== Pigx (GPI alpha-1,4-mannosyltransferase I, stabilizing subunit) in Rattus norvegicus ==

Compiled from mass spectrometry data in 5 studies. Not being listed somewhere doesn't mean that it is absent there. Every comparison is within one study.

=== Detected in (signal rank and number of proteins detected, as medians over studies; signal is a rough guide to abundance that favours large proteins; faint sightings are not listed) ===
  R28 cells — rank 2500 of 4200 (1 study)
  spinal cord — rank 3400 of 7100 (1 study)
  INS-1E cells — rank 4800 of 10000 (1 study)
  heart primordium — rank 4700 of 7200 (1 study)
  neurointermediate lobe of pituitary — rank 5300 of 7800 (1 study)

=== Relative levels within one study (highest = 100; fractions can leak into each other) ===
  fractions of INS-1E cells: membranes 100, whole 45, nucleus 22

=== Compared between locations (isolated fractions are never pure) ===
  Rattus norvegicus INS-1E cells; membrane fraction vs total lysate: 1.8× higher (n=3)
  Rattus norvegicus INS-1E cells; nucleus vs total lysate: 2.1× lower (n=3)